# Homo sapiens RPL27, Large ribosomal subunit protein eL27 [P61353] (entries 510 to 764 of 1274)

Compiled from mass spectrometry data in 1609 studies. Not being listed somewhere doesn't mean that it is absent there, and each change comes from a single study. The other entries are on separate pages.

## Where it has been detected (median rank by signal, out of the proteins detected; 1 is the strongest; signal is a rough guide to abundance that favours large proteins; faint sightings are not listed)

- gastric tumor tissue immune cells: #310 of 1600 (1 study)
- CD3+ T cells: #430 of 3100 (1 study)
- transplanted colon organoids: #530 of 4700 (1 study)
- BPH1 cells: #310 of 1600 (1 study)
- regulatory T cells: #430 of 3100 (1 study)
- BT-20 cells: #600 of 6000 (2 studies, 170 to 1000)
- meibomian gland carcinoma cells: #480 of 3800 (1 study)
- BT12 cells: #380 of 2400 (1 study)
- outer foreskin: #190 of 600 (1 study)
- C-33 A cells: #290 of 1400 (1 study)
- intervertebral disc (Homo sapiens with Mycobacterium tuberculosis): #290 of 1400 (1 study)
- colon: #520 of 4300 (9 studies, middle half 440 to 710)
- meningioma: #370 of 2100 (1 study)
- Flp-In T-REx 293 cells: #720 of 8300 (1 study)
- blastocyst: #600 of 5800 (1 study)
- sonicate fluid: #420 of 2700 (1 study)
- astrocytes (Homo sapiens with Human immunodeficiency virus 1 with Severe acute respiratory syndrome coronavirus 2): #600 of 5600 (1 study)
- monocytes (Homo sapiens with Zika virus): #430 of 2800 (1 study)
- iPSC-derived endothelial cells: #660 of 6700 (1 study)
- neuroblastoma cells: #320 of 1600 (3 studies, 300 to 570)
- KBM-7 cells: #710 of 7500 (1 study)
- C-28/I2 cells: #500 of 3800 (1 study)
- ileum: #490 of 3500 (1 study)
- esophageal epithelium: #410 of 2500 (1 study)
- WM-266-4 cells: #410 of 2500 (1 study)
- HLE-B3 cells: #560 of 4600 (1 study)
- OCI cells: #440 of 2900 (1 study)
- podocytes: #430 of 2700 (2 studies, 370 to 480)
- EA.hy926 cells: #740 of 7900 (2 studies, 340 to 1100)
- HPAC cells: #410 of 2400 (3 studies, 220 to 780)
- cortical neurons: #390 of 2200 (1 study)
- gingiva: #320 of 1400 (1 study)
- SK-BR-3 cells: #620 of 5600 (3 studies, 200 to 1500)
- monocyte-derived mature dendritic cells (Homo sapiens with Human alphaherpesvirus 1): #530 of 3900 (1 study)
- inner foreskin: #200 of 580 (1 study)
- A673 cells: #650 of 5900 (2 studies, 300 to 1000)
- monocyte-derived mature dendritic cells: #530 of 3900 (1 study)
- HCC38 cells: #260 of 960 (1 study)
- mature monocyte-derived dendritic cells (Homo sapiens with human herpesvirus 2): #530 of 3800 (1 study)
- HFFF2 cells: #700 of 6700 (1 study)
- nasal epithelium ALI culture (Homo sapiens with Severe acute respiratory syndrome coronavirus 2): #560 of 4300 (1 study)
- astrocytes (Homo sapiens with Severe acute respiratory syndrome coronavirus 2): #640 of 5600 (1 study)
- organotypic epidermis: #710 of 6700 (1 study)
- A549 cells (Homo sapiens with Simian adenovirus Y25 with Severe acute respiratory syndrome coronavirus 2): #690 of 6400 (1 study)
- OKF6/TERT1 cells: #560 of 4100 (1 study)
- cardiac organoids: #630 of 5200 (2 studies, 540 to 710)
- adrenal gland: #690 of 6300 (3 studies, 380 to 3800)
- MRC-5 cells (Homo sapiens with Simian adenovirus Y25 with Severe acute respiratory syndrome coronavirus 2): #670 of 5900 (1 study)
- bile duct: #460 of 2800 (2 studies, 380 to 530)
- NB4 cells: #620 of 4900 (2 studies, 530 to 700)
- metastatic pancreatic ductal adenocarcinoma tumor: #740 of 7000 (1 study)
- chronic lymphocytic leukemia cells: #560 of 4000 (2 studies, 530 to 590)
- duodenum: #330 of 1300 (2 studies, 320 to 330)
- Mono-Mac-6 cells: #690 of 6000 (1 study)
- fibroblasts (Homo sapiens with human cytomegalovirus): #730 of 6600 (1 study)
- jejunal enterocytes: #710 of 6200 (1 study)
- placental villi: #510 of 3200 (1 study)
- RMG-1 cells: #460 of 2500 (1 study)
- ARPE-19 cells: #730 of 6600 (2 studies, 200 to 1300)
- SNU-475 cells: #290 of 1000 (1 study)
- sensorimotor cortex: #520 of 3200 (1 study)
- NB1 cells: #840 of 8300 (2 studies, 250 to 1400)
- nasal epithelium ALI culture: #610 of 4300 (1 study)
- nasal mucosa: #590 of 4000 (1 study)
- OSU-CLL cells: #270 of 840 (1 study)
- cartilage chondrocytes: #520 of 3100 (1 study)
- pancreatic tumor stroma: #410 of 1900 (1 study)
- skin: #460 of 2400 (14 studies, middle half 370 to 840)
- monocyte-derived mature dendritic cells (Homo sapiens with Human alphaherpesvirus 2): #580 of 3900 (1 study)
- mature scar: #360 of 1400 (1 study)
- HCCLM3 cells: #720 of 5800 (1 study)
- glioblastoma cells: #570 of 3600 (7 studies, 340 to 1000)
- vertebra: #720 of 5700 (1 study)
- breast: #620 of 4200 (4 studies, 470 to 1300)
- monocyte-derived macrophages: #620 of 4300 (9 studies, middle half 370 to 740)
- middle temporal gyrus: #540 of 3200 (1 study)
- brainstem: #600 of 4000 (1 study)
- olfactory bulb: #560 of 3300 (1 study)
- HFFF-TERT fibroblasts (Homo sapiens with Human betaherpesvirus 5): #810 of 7000 (2 studies, 750 to 880)
- hepatocytes: #580 of 3500 (7 studies, 480 to 750)
- prostate tumor xenograft: #380 of 1500 (1 study)
- DKFZ-BT66 cells: #740 of 5700 (1 study)
- honeycomb cyst airway: #580 of 3500 (1 study)
- HFFF-TERT fibroblasts (Homo sapiens with Vaccinia virus): #820 of 6900 (2 studies, 650 to 990)
- liver: #680 of 4700 (20 studies, middle half 420 to 900)
- skull: #640 of 4200 (2 studies, 450 to 840)
- lung: #620 of 3900 (8 studies, middle half 480 to 660)
- cortical organoids: #690 of 4800 (5 studies, 500 to 1100)
- Expi293F cells: #580 of 3400 (1 study)
- SNU-C5 cells (Homo sapiens with Escherichia coli): #950 of 9100 (1 study)
- subcutaneous adipose tissue: #620 of 3900 (3 studies, 540 to 1200)
- hepatocyte spheroids: #560 of 3200 (3 studies, 430 to 880)
- olfactory mucosa: #580 of 3300 (1 study)
- triple-negative breast cancer cells: #480 of 2300 (1 study)
- placental villi (Homo sapiens with Zika virus): #570 of 3200 (1 study)
- NALM-6 cells: #910 of 8100 (1 study)
- fibroblasts (Homo sapiens with Human betaherpesvirus 5): #840 of 6900 (1 study)
- Ewing sarcoma xenograft tumors (Homo sapiens with Mus musculus): #760 of 5600 (1 study)
- synovial fibroblasts: #790 of 6000 (1 study)
- H292 cells: #420 of 1700 (1 study)
- peripheral blood leukocytes: #660 of 4100 (1 study)
- bone marrow leukemic blasts: #480 of 2200 (1 study)
- temporal cortex: #720 of 4800 (2 studies, 640 to 800)
- ascending colon: #490 of 2300 (1 study)
- craniopharyngioma: #620 of 3600 (1 study)
- pericytes (Homo sapiens with Human immunodeficiency virus 1 with Severe acute respiratory syndrome coronavirus 2): #840 of 6500 (1 study)
- cancer cell lines: #870 of 6900 (2 studies, 680 to 1100)
- pancreatic duct-like organoids: #750 of 5200 (2 studies, 520 to 980)
- SNU-C5 cells: #930 of 8000 (1 study)
- germinal vesicle oocytes: #810 of 6000 (1 study)
- lung alveoli: #430 of 1700 (1 study)
- bone marrow stromal stem cells: #640 of 3700 (1 study)
- trophoblast stem cells: #760 of 5200 (2 studies, 100 to 1400)
- WaGa cells (Homo sapiens with Merkel cell polyomavirus): #680 of 4200 (1 study)
- Caco-2 cells (Homo sapiens with Severe acute respiratory syndrome coronavirus 2): #750 of 5100 (4 studies, 190 to 960)
- HEK293T cells (Homo sapiens with Human immunodeficiency virus 1): #320 of 890 (1 study)
- AC16 cells (Homo sapiens with Severe acute respiratory syndrome coronavirus 2): #700 of 4400 (1 study)
- HFFF-TERT fibroblasts: #890 of 6900 (2 studies, 690 to 1100)
- colorectal tumor: #680 of 4000 (5 studies, 460 to 2600)
- sperm: #620 of 3300 (6 studies, 420 to 2100)
- skeletal muscle organoids: #330 of 920 (1 study)
- intestinal epithelial cell monolayers: #820 of 5500 (1 study)
- glomeruli: #690 of 3800 (2 studies, 610 to 770)
- breast lobules: #340 of 900 (1 study)
- MCF7-TR cells: #400 of 1300 (1 study)
- MOLT-4 cells: #840 of 5600 (2 studies, 740 to 930)
- pancreatic ductal adenocarcinoma cells: #430 of 1400 (1 study)
- SGBS preadipocytes: #570 of 2600 (1 study)
- fibroblasts (Homo sapiens with Murine respirovirus): #960 of 7300 (1 study)
- 451Lu cells: #710 of 4000 (1 study)
- pericytes (Homo sapiens with Severe acute respiratory syndrome coronavirus 2): #910 of 6500 (1 study)
- alveolar type 2 epithelial cells: #580 of 2600 (1 study)
- MDA-MB-436 cells: #460 of 1600 (1 study)
- PeTa cells: #700 of 3700 (1 study)
- tumor-associated macrophages: #790 of 4700 (2 studies, 430 to 1200)
- circulating osteoprogenitor cells: #620 of 2900 (1 study)
- pluripotent stem cell-derived neurons: #740 of 4100 (1 study)
- tumor: #920 of 6200 (1 study)
- neural stem cell spheroids: #600 of 2600 (1 study)
- tonsil: #710 of 3600 (2 studies, 630 to 780)
- iPSC-derived neural stem cells: #460 of 1500 (1 study)
- UPMD2 cells: #670 of 3200 (1 study)
- IMR-32 cells: #670 of 3200 (1 study)
- intervertebral disc: #440 of 1400 (1 study)
- MCF7 and T47D cells: #1000 of 7400 (1 study)
- gastric tumor tissue: #460 of 1500 (1 study)
- thyroid: #530 of 1900 (3 studies, 260 to 880)
- BT-549 cells: #920 of 5900 (4 studies, 240 to 1500)
- bone marrow plasma cells: #850 of 4900 (2 studies, 240 to 1500)
- coronary artery: #360 of 880 (1 study)
- meninges: #640 of 2800 (2 studies, 620 to 650)
- iPSC-derived cortical neurons: #900 of 5500 (2 studies, 350 to 1400)
- peripheral blood mononuclear cells: #930 of 5900 (5 studies, 280 to 1100)
- medulloblastoma tumor: #1100 of 8300 (1 study)
- interventricular septum: #900 of 5400 (1 study)
- oral squamous cell carcinoma tissue: #500 of 1700 (1 study)
- urinary bladder: #830 of 4600 (1 study)
- epithelium overlying fibroblastic foci: #620 of 2500 (1 study)
- SiHa cells: #470 of 1400 (1 study)
- SK-N-SH cells (Homo sapiens with Severe acute respiratory syndrome coronavirus 2): #840 of 4600 (1 study)
- urothelial tumoroids: #760 of 3800 (1 study)
- hepatic progenitor cells: #720 of 3400 (1 study)
- cervical squamous cell carcinoma cells: #990 of 6300 (1 study)
- monocytes: #670 of 2900 (4 studies, 410 to 1200)
- saliva: #430 of 1200 (1 study)
- left atrium: #910 of 5300 (1 study)
- mesangial cells: #1000 of 6800 (1 study)
- fibroblastic foci: #570 of 2000 (2 studies, 360 to 790)
- dermal microvascular endothelial cells: #1100 of 6700 (2 studies, 250 to 1900)
- monocyte-derived dendritic cells: #600 of 2100 (1 study)
- LM3 cells: #940 of 5300 (1 study)
- THP-1 macrophages (Homo sapiens with Vaccinia virus): #1100 of 7200 (1 study)
- urothelial tumor cells: #800 of 3700 (1 study)
- endothelial cells: #680 of 2700 (2 studies, 270 to 1100)
- Hep3B2.1-7 cells: #1100 of 6600 (1 study)
- SNU-423 cells: #1100 of 6600 (1 study)
- CA1 region of hippocampus: #980 of 5300 (1 study)
- small airway: #690 of 2600 (1 study)
- D283 Med cells: #1300 of 9600 (1 study)
- U1 cells (Homo sapiens with Human immunodeficiency virus 1): #1100 of 6400 (1 study)
- femoral artery: #820 of 3600 (1 study)
- HK-2 cells (Homo sapiens with Severe acute respiratory syndrome coronavirus 2): #900 of 4300 (1 study)
- proximal tubular epithelial cells: #1100 of 6400 (1 study)
- air-liquid interface bronchial epithelial cultures (Homo sapiens with Rhinovirus C): #600 of 1900 (1 study)
- iPS cells: #850 of 3800 (4 studies, 82 to 1100)
- entorhinal cortex: #960 of 4800 (1 study)
- RC-K8 cells: #1200 of 7800 (1 study)
- right atrium: #1000 of 5200 (2 studies, 950 to 1100)
- T2 cells: #960 of 4700 (1 study)
- cerebral cortex: #950 of 4600 (6 studies, 400 to 2000)
- NCI-H1568 cells: #1200 of 7200 (1 study)
- pancreatic neuroendocrine neoplasm: #1200 of 7000 (1 study)
- CHME3 cells: #880 of 3800 (1 study)
- iPSC-derived neural stem cells (Homo sapiens with Dengue virus): #550 of 1500 (1 study)
- iPSC-derived neural stem cells (Homo sapiens with Zika virus): #560 of 1500 (1 study)
- heart left ventricle: #1100 of 5500 (3 studies, 540 to 1600)
- liver spheroids: #880 of 3700 (2 studies, 780 to 980)
- giant cell tumor of bone cells: #1200 of 7000 (1 study)
- embryoid bodies: #1200 of 7200 (1 study)
- BJ fibroblasts: #730 of 2500 (1 study)
- upper respiratory tract swabs (Homo sapiens with Severe acute respiratory syndrome coronavirus 2): #520 of 1200 (1 study)
- luminal progenitor cells: #1100 of 5800 (1 study)
- kidney: #820 of 3000 (6 studies, 280 to 1900)
- RERF-LC-KJ cells: #860 of 3300 (1 study)
- TIG-3 cells: #1200 of 6700 (1 study)
- retina: #970 of 4100 (2 studies, 970 to 980)
- 3D intestinal model: #500 of 1100 (1 study)
- neural retina: #430 of 810 (1 study)
- prostate: #770 of 2500 (3 studies, 570 to 1700)
- acute myeloid leukemia cells: #1000 of 4300 (1 study)
- thrombus: #740 of 2300 (1 study)
- left ventricle: #1100 of 5000 (5 studies, 630 to 1400)
- Panc 10.05 cells: #1100 of 5500 (1 study)
- heart: #910 of 3500 (4 studies, 450 to 1000)
- olfactory neuroepithelial cells: #840 of 2900 (1 study)
- skeletal muscle fibers: #720 of 2200 (7 studies, 300 to 1100)
- synovial membrane: #1300 of 7000 (1 study)
- medial ganglionic eminence: #430 of 760 (1 study)
- high-grade glioma: #920 of 3500 (2 studies, 660 to 1200)
- GSC456 glioblastoma stem cells: #1300 of 7000 (1 study)
- brain: #1100 of 4700 (5 studies, 450 to 2000)
- BeWo b30 cells: #1000 of 4000 (1 study)
- 3D intestinal model (Homo sapiens with Entamoeba histolytica): #560 of 1200 (1 study)
- pancreatic stroma: #720 of 2000 (1 study)
- skin mast cells: #870 of 2900 (1 study)
- tear fluid: #840 of 2700 (6 studies, 580 to 1100)
- TEX cells: #1300 of 6800 (1 study)
- aortic valve: #1000 of 3800 (1 study)
- EBC-1 cells: #1200 of 5000 (2 studies, 340 to 2000)
- gastric tumor stroma: #650 of 1500 (1 study)
- glomerulus: #700 of 1800 (5 studies, 340 to 920)
- paraganglioma: #980 of 3500 (1 study)
- trigeminal ganglion: #800 of 2300 (1 study)
- ileal surface epithelium: #540 of 1100 (1 study)
- skeletal muscle: #780 of 2200 (15 studies, middle half 710 to 950)
- ovarian clear cell carcinoma cells: #1300 of 6100 (1 study)
- kidney cortex: #940 of 3100 (3 studies, 86 to 1000)
- HFFF-TERT fibroblasts (Homo sapiens with human cytomegalovirus): #1300 of 5800 (1 study)
- GP2d cells: #1300 of 6200 (1 study)
- adipose tissue mast cells: #930 of 3000 (1 study)
- UM-UC-3 cells: #1100 of 4100 (2 studies, 140 to 2100)
- brown adipocytes: #950 of 3100 (1 study)
- WI-38 cells: #870 of 2500 (1 study)
- myocardium: #920 of 2800 (1 study)
- visceral adipose tissue: #830 of 2300 (3 studies, 530 to 940)
- osteosarcoma cells: #1500 of 7100 (1 study)
- placenta: #700 of 1600 (3 studies, 440 to 760)
- iPSC-derived neural cells: #1600 of 8300 (1 study)
- tubulointerstitium: #630 of 1300 (1 study)
- internal thoracic artery endothelial cells: #970 of 3000 (1 study)
- lung airway cells: #680 of 1500 (1 study)
- 1411H cells: #810 of 2100 (1 study)
- RD cells (Homo sapiens with Enterovirus A71): #910 of 2600 (1 study)
- urothelial cells: #1500 of 7500 (1 study)
- distal colon: #700 of 1600 (1 study)